Gallus gallus Leucyl-tRNA synthetase (LARS) [E1C2I9]

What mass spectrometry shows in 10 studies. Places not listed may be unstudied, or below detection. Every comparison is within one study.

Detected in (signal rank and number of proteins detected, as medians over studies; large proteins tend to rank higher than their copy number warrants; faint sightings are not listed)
  DT40 cells	#360 of 5100 (2 studies, 310 to 400)
  midbrain	#440 of 5800 (1 study)
  breast muscle	#290 of 1300 (1 study)
  embryonic fibroblasts	#400 of 2300 (1 study)
  bursa of Fabricius (Gallus gallus with Reticuloendotheliosis virus)	#700 of 5600 (1 study)
  chondrogenic micromass culture	#740 of 5900 (1 study)
  brain	#1100 of 6300 (1 study)
  liver	#1000 of 3300 (2 studies, 690 to 1300)